# Chlorocebus sabaeus Polyglutamine binding protein 1 (PQBP1)

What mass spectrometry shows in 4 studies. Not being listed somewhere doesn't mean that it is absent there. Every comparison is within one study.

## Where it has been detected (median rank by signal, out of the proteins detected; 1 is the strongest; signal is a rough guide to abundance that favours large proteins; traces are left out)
* COS-7 cells: #1800 of 7900 (1 study)
* Vero E6 cells (Chlorocebus sabaeus with Severe acute respiratory syndrome coronavirus 2): #1400 of 4400 (3 studies, 1000 to 3900)
* Vero E6 cells: #2600 of 5100 (2 studies, 980 to 4100)